## Arabinose versus glucose as carbon source in Maribacter sp. MAR_2009_72

The marine flavobacterium Maribacter sp. MAR_2009_72 was grown on casamino acids supplemented with either L-arabinose or glucose. Bacteria typically convert L-arabinose via L-arabinose isomerase, ribulokinase and L-ribulose-5-phosphate 4-epimerase into xylulose 5-phosphate, which enters the pentose phosphate pathway.

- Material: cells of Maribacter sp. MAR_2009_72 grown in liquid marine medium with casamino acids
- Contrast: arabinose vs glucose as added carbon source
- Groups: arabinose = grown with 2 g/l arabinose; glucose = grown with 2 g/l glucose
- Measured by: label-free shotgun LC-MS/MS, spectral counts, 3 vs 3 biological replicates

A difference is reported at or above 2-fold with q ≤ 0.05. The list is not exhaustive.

Of 2433 proteins tested, 31 were higher and 4 lower in “arabinose” than in “glucose”.

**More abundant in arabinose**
- glycosyl hydrolase 115 family protein (WP_144800668.1) — 73×, q=0.0003
- NAD(P)H-dependent oxidoreductase (WP_144800550.1) — 60×, q=0.0004
- family 43 glycosylhydrolase (WP_144805030.1) — 48×, q=0.001
- alpha-N-arabinofuranosidase (WP_144805032.1) — 33×, q=0.0006
- DUF4437 domain-containing protein (WP_144800551.1) — 28×, q=0.001
- L-arabinose isomerase (WP_144805038.1) — 12×, q=0.0002
- Myo-inositol oxygenase (WP_089262785.1) — 12×, q=0.02
- hypothetical protein (WP_144802330.1) — 11×, q=0.02
- SusD/RagB family nutrient-binding outer membranelipoprotein (WP_089259911.1) — 8.3×, q=0.001
- serine hydrolase (WP_144804135.1) — 7.5×, q=0.03
- aldehyde dehydrogenase (WP_144804958.1) — 7.4×, q=0.007
- SusC/RagA family TonB-linked outer membrane protein (WP_144801026.1) — 6.9×, q=8e-05
- outer membrane beta-barrel protein (WP_144803852.1) — 6.5×, q=0.03
- glucosamine-6-phosphate deaminase (WP_144805516.1) — 6.5×, q=8e-05
- alpha-L-fucosidase (WP_144805584.1) — 6.4×, q=0.01
- galactose mutarotase (WP_144805040.1) — 5×, q=0.005
- RagB/SusD family nutrient uptake outer membrane protein (WP_144804019.1) — 4.4×, q=0.01
- AIPR family protein (WP_144802277.1) — 4.3×, q=0.006
- TonB-dependent receptor (WP_144804022.1) — 3.7×, q=0.005
- TonB-dependent receptor (WP_186435612.1) — 3.3×, q=0.01
- xylose isomerase (WP_144801054.1) — 2.9×, q=0.03
- Gfo/Idh/MocA family oxidoreductase (WP_089258528.1) — 2.5×, q=0.005
- TonB-dependent receptor (WP_144800190.1) — 2.3×, q=0.005

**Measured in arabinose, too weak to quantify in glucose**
- ribulokinase (WP_144805034.1) — 3/3 replicates
- galactose oxidase (WP_144801359.1) — 3/3 replicates
- SusC/RagA family TonB-linked outer membrane protein (WP_144805681.1) — 3/3 replicates
- L-ribulose-5-phosphate 4-epimerase (WP_144805036.1) — 3/3 replicates
- DUF1553 domain-containing protein (WP_144804837.1) — 3/3 replicates
- RagB/SusD family nutrient uptake outer membrane protein (WP_144805056.1) — 3/3 replicates
- gluconolaconase (WP_144805567.1) — 3/3 replicates
- VWA domain-containing protein (WP_144801006.1) — 3/3 replicates

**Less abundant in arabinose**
- orotidine 5'-phosphate decarboxylase (WP_144804273.1) — 4×, q=0.0007
- porin (WP_144805103.1) — 2.9×, q=0.002
- P-II family nitrogen regulator (WP_089259673.1) — 2.3×, q=0.02
- SusC/RagA family TonB-linked outer membrane protein (WP_144804690.1) — 2×, q=0.0006

The full arabinose pathway (L-arabinose isomerase, ribulokinase and L-ribulose-5-phosphate 4-epimerase) is higher on arabinose, the last two detected only there. Arabinose also raises hydrolases that act on arabinose-decorated polysaccharides, such as GH43 and GH115 enzymes and an alpha-N-arabinofuranosidase, even though no polymer was supplied.